== OPA3 (Optic atrophy 3 protein), Homo sapiens (entries 1 to 176 of 353) ==

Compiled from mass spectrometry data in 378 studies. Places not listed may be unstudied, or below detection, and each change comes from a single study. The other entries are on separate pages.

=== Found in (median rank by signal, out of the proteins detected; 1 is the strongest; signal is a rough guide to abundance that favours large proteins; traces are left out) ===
* myocardium	no. 440 of 2800 (1 study)
* right ventricle myocardium	no. 580 of 2600 (1 study)
* interventricular septum	no. 850 of 5400 (1 study)
* left ventricle myocardium	no. 630 of 2700 (1 study)
* OSU-CLL cells	no. 390 of 840 (1 study)
* skin tumor	no. 1100 of 6500 (1 study)
* IMR-90 cells	no. 1300 of 7500 (1 study)
* thoracic aorta	no. 1300 of 6800 (1 study)
* entorhinal cortex	no. 1200 of 4800 (1 study)
* temporal cortex	no. 1200 of 4800 (2 studies, 1100 to 1300)
* heart left ventricle	no. 1300 of 5500 (3 studies, 880 to 2300)
* heart	no. 1200 of 4200 (3 studies, 780 to 1400)
* chronic lymphocytic leukemia cells	no. 1200 of 4000 (2 studies, 1000 to 1400)
* BLM cells	no. 1700 of 7700 (1 study)
* melanoma	no. 1800 of 7300 (1 study)
* primary hepatocytes	no. 1500 of 5400 (2 studies)
* left ventricle	no. 1500 of 4700 (4 studies, 1200 to 1800)
* intervertebral disc (Homo sapiens with Mycobacterium tuberculosis)	no. 810 of 1400 (1 study)
* PEO1 cells	no. 1700 of 6300 (1 study)
* thyroid	no. 980 of 1900 (1 study)
* SK-MEL-147 cells	no. 2000 of 8000 (1 study)
* hippocampus	no. 1700 of 5300 (1 study)
* right atrium	no. 1800 of 5200 (2 studies, 1600 to 1900)
* CA1 region of hippocampus	no. 1800 of 5300 (1 study)
* left atrium	no. 1800 of 5300 (1 study)
* valve interstitial cells	no. 2200 of 7600 (1 study)
* pancreas	no. 2100 of 6200 (3 studies, 1900 to 3300)
* perirhinal cortex	no. 1800 of 4900 (1 study)
* iPSC-derived cardioids	no. 1800 of 4600 (1 study)
* sperm	no. 1800 of 4500 (4 studies, 1200 to 2100)
* iPSC-derived macrophages	no. 2600 of 9100 (1 study)
* iPSC-derived microglia	no. 1900 of 5000 (2 studies)
* kidney cortex	no. 2100 of 6200 (1 study)
* limbal epithelial stem cells	no. 1800 of 4100 (1 study)
* leukemic stem/progenitor cells	no. 2500 of 7800 (1 study)
* MEG-01 cells	no. 2400 of 7300 (2 studies, 1600 to 3200)
* VCaP cells	no. 2200 of 6300 (2 studies, 2100 to 2400)
* iPSC-derived cardiomyocytes	no. 2200 of 6100 (6 studies, 1500 to 4800)
* AGS cells	no. 2100 of 5300 (3 studies, 1900 to 3100)
* VL-17A cells	no. 2300 of 6100 (1 study)
* iPSC-derived dopaminergic neurons	no. 2700 of 8800 (1 study)
* skin organoid epidermis	no. 2500 of 7100 (1 study)
* microglia	no. 2500 of 7200 (1 study)
* CD4+ T cells	no. 2600 of 7700 (2 studies, 1900 to 3300)
* carotid atherosclerotic plaque	no. 2000 of 4400 (1 study)
* hepatocytes	no. 1900 of 4100 (7 studies, 1600 to 2700)
* mobilized peripheral blood CD34+ cells	no. 2800 of 8300 (1 study)
* glioblastoma primary cells	no. 1700 of 3200 (1 study)
* iPSC-derived midbrain dopaminergic neurons	no. 2500 of 6800 (2 studies, 1300 to 3800)
* bile duct	no. 2100 of 4600 (1 study)
* astrocytes	no. 2400 of 5600 (1 study)
* fibroblasts	no. 2800 of 7600 (1 study)
* mesenchymal stem cells	no. 2600 of 6800 (1 study)
* SW480 cells	no. 2800 of 7500 (2 studies, 1800 to 3700)
* intestinal organoid monolayers (Homo sapiens with microbial community)	no. 2500 of 6300 (1 study)
* A549 cells (Homo sapiens with Influenza A virus)	no. 3000 of 8600 (3 studies, 2500 to 3100)
* pericytes	no. 2600 of 6500 (1 study)
* cerebral cortex	no. 2400 of 5500 (4 studies, 1600 to 4600)
* skin fibroblasts	no. 2800 of 7300 (2 studies, 2600 to 3000)
* astrocytes (Homo sapiens with Human immunodeficiency virus 1 with Severe acute respiratory syndrome coronavirus 2)	no. 2400 of 5600 (1 study)
* skeletal muscle	no. 2000 of 3600 (4 studies, 1200 to 2500)
* MV4-11 cells	no. 2700 of 7000 (4 studies, 2100 to 3700)
* THP-1 macrophages	no. 2400 of 5500 (3 studies, 1800 to 2500)
* pancreatic tumor	no. 3000 of 8200 (2 studies, 1900 to 4100)
* hepatocyte spheroids	no. 1900 of 3400 (2 studies, 1900 to 2000)
* blood outgrowth endothelial cells	no. 3100 of 8300 (1 study)
* astrocytes (Homo sapiens with Severe acute respiratory syndrome coronavirus 2)	no. 2500 of 5600 (1 study)
* liver	no. 2400 of 4900 (12 studies, middle half 2000 to 2600)
* RH36 cells	no. 2200 of 4300 (1 study)
* breast	no. 2900 of 7300 (1 study)
* iPSC-derived neurons	no. 2800 of 6900 (3 studies, 2500 to 4200)
* exocrine pancreas	no. 2800 of 6700 (1 study)
* anterior lens capsule	no. 2500 of 5500 (1 study)
* A431 cells	no. 3100 of 8000 (2 studies, 2700 to 3400)
* lung endothelial cells	no. 3200 of 8500 (1 study)
* liver endothelial cells	no. 3200 of 8400 (1 study)
* CD4+ CAR-T cells	no. 2500 of 5100 (1 study)
* RD cells	no. 3000 of 7700 (2 studies, 2600 to 3500)
* cardiac endothelial cells	no. 3200 of 8400 (1 study)
* endothelial colony forming cells	no. 3200 of 8300 (1 study)
* BT-549 cells	no. 3000 of 7000 (1 study)
* NB1 cells	no. 3200 of 8300 (2 studies, 3200 to 3300)
* NCI-H1975 cells	no. 3200 of 7900 (1 study)
* sensorimotor cortex	no. 2000 of 3200 (1 study)
* pericytes (Homo sapiens with Human immunodeficiency virus 1 with Severe acute respiratory syndrome coronavirus 2)	no. 2900 of 6500 (1 study)
* LPS141 cells	no. 2900 of 6600 (1 study)
* CD3+ T cells	no. 2000 of 3100 (1 study)
* pancreatic islets	no. 2800 of 5800 (2 studies, 2700 to 2800)
* H460 cells	no. 2900 of 6500 (1 study)
* paraganglioma	no. 2100 of 3500 (1 study)
* Caco-2 cells (Homo sapiens with Severe acute respiratory syndrome coronavirus 2)	no. 2600 of 5200 (1 study)
* K562 cells	no. 3100 of 7000 (7 studies, 1200 to 4000)
* frontal cortex	no. 2400 of 4100 (1 study)
* proximal tubular epithelial cells	no. 3000 of 6400 (1 study)
* cerebellum	no. 2300 of 3700 (2 studies, 2000 to 2600)
* glioblastoma	no. 3400 of 8300 (2 studies, 2700 to 4000)
* monocyte-derived macrophages	no. 2800 of 5800 (5 studies, 1400 to 3800)
* adrenal gland	no. 3000 of 6300 (1 study)
* A549 cells	no. 3300 of 7500 (9 studies, middle half 2900 to 4300)
* parietal cortex	no. 2300 of 3700 (1 study)
* Hs 578T cells	no. 2900 of 5800 (1 study)
* pericytes (Homo sapiens with Severe acute respiratory syndrome coronavirus 2)	no. 3000 of 6500 (1 study)
* cardiac organoids	no. 2800 of 5200 (2 studies, 2400 to 3100)
* MIA PaCa-2 cells	no. 3300 of 7700 (2 studies, 3200 to 3400)
* substantia nigra	no. 2700 of 5000 (2 studies, 2600 to 2800)
* U2OS cells	no. 3400 of 8100 (4 studies, 3300 to 4100)
* OKF6/TERT1 cells	no. 2500 of 4100 (1 study)
* aortic endothelial cells	no. 3600 of 8600 (1 study)
* HEL cells	no. 2900 of 5500 (1 study)
* U937 cells	no. 2700 of 4700 (2 studies, 1900 to 3500)
* liver spheroids	no. 3000 of 5900 (1 study)
* MDA-MB-231 cells	no. 3300 of 7000 (7 studies, 2100 to 4900)
* kidney endothelial cells	no. 3600 of 8500 (1 study)
* KG-1a cells	no. 3100 of 6000 (1 study)
* middle temporal gyrus	no. 2300 of 3200 (1 study)
* OV231 cells	no. 3400 of 7200 (1 study)
* cervical squamous cell carcinoma cells	no. 3200 of 6300 (1 study)
* right atrial appendage	no. 2500 of 3900 (1 study)
* U1 cells (Homo sapiens with Human immunodeficiency virus 1)	no. 3200 of 6400 (1 study)
* DAOY cells	no. 3400 of 7000 (1 study)
* SK-MEL-28 cells	no. 3400 of 7000 (2 studies, 1900 to 4800)
* HepG2 cells	no. 3700 of 8200 (9 studies, middle half 3200 to 4400)
* cortical organoids	no. 2800 of 4900 (1 study)
* umbilical vein endothelial cells	no. 3200 of 6200 (2 studies, 2000 to 4400)
* Panc-1 cells	no. 3300 of 6600 (3 studies, 2300 to 5800)
* SET-2 cells	no. 3100 of 5900 (1 study)
* HEK293 cells	no. 3600 of 7700 (15 studies, middle half 3400 to 4300)
* HL-60 cells	no. 3000 of 5500 (2 studies, 3000 to 3100)
* stem cell-derived cardiomyocyte aggregates	no. 2600 of 4000 (1 study)
* Burkitt lymphoma tumor	no. 2900 of 4900 (1 study)
* craniopharyngioma	no. 2500 of 3600 (1 study)
* iPSC-derived retinal pigment epithelium	no. 3600 of 7600 (1 study)
* iPSC-derived astrocytes	no. 3400 of 6800 (4 studies, 1400 to 4200)
* T-REx-293 cells	no. 3900 of 8900 (1 study)
* nasal mucosa	no. 2600 of 4000 (1 study)
* MCF-7 cells	no. 3500 of 7200 (7 studies, 1100 to 4100)
* A549-ACE2 cells (Homo sapiens with Severe acute respiratory syndrome-related coronavirus)	no. 3100 of 5700 (1 study)
* A2780 cells	no. 3700 of 7600 (2 studies, 3600 to 3700)
* brain endothelial cells	no. 3900 of 8500 (1 study)
* HT-1080 cells	no. 3500 of 6900 (2 studies, 2800 to 4200)
* MCF10A cells	no. 3600 of 7300 (4 studies, 1200 to 4400)
* HepAD38 cells	no. 2800 of 4400 (1 study)
* pleura	no. 3200 of 5500 (1 study)
* placenta barrier model	no. 3600 of 7000 (1 study)
* testis	no. 3200 of 5700 (1 study)
* Huh7 cells (Homo sapiens with Severe acute respiratory syndrome coronavirus 2)	no. 3700 of 7600 (1 study)
* HEK293T cells	no. 3700 of 7400 (9 studies, middle half 3100 to 4400)
* gastric cancer cell lines	no. 3700 of 7500 (1 study)
* ovarian tumor	no. 3800 of 7700 (2 studies, 3500 to 4100)
* LGG275 astrocytoma cells	no. 3200 of 5300 (1 study)
* peripheral blood mononuclear cells	no. 3300 of 5700 (2 studies, 2400 to 4100)
* SaOS-2 cells	no. 3600 of 7000 (1 study)
* HUVEC	no. 4000 of 8500 (3 studies, 3600 to 4300)
* 293T cells (Homo sapiens with Severe acute respiratory syndrome coronavirus 2)	no. 3800 of 7600 (1 study)
* lung adenocarcinoma cells	no. 3700 of 7100 (2 studies, 3400 to 4000)
* induced hepatocytes	no. 3400 of 5900 (1 study)
* nasal epithelium ALI culture	no. 2900 of 4300 (1 study)
* Ishikawa cells	no. 3600 of 6800 (1 study)
* A549 cells (Homo sapiens with Human adenovirus C serotype 5)	no. 3300 of 5600 (1 study)
* brain microvascular endothelial cells	no. 3400 of 5900 (2 studies, 2100 to 4600)
* white matter	no. 3700 of 6900 (1 study)
* prostate cancer organoids	no. 3800 of 7100 (1 study)
* 22Rv1 cells	no. 3700 of 6700 (3 studies, 3600 to 4500)
* trophectoderm-like cells	no. 4200 of 8600 (1 study)
* HAP1 cells	no. 3800 of 7100 (5 studies, 3200 to 5000)
* U-87 MG cells	no. 3900 of 7400 (1 study)
* PC-3 cells	no. 3900 of 7500 (3 studies, 2400 to 4700)
* head and neck squamous cell carcinoma tumor	no. 4300 of 9200 (1 study)
* induced neurons	no. 4200 of 8700 (2 studies, 2800 to 5700)
* skin	no. 3300 of 5200 (1 study)
* A549-ACE2 cells (Homo sapiens with Severe acute respiratory syndrome coronavirus 2)	no. 3500 of 6000 (2 studies, 3200 to 3800)
* 293T cells	no. 4000 of 7600 (1 study)
* MM.1S cells	no. 3600 of 6400 (4 studies, 3200 to 5700)
* SUM159PT cells	no. 3400 of 5500 (1 study)
* OVCAR-3 cells	no. 4300 of 8700 (2 studies, 3900 to 4600)
* nasal epithelium ALI culture (Homo sapiens with Severe acute respiratory syndrome coronavirus 2)	no. 3000 of 4300 (1 study)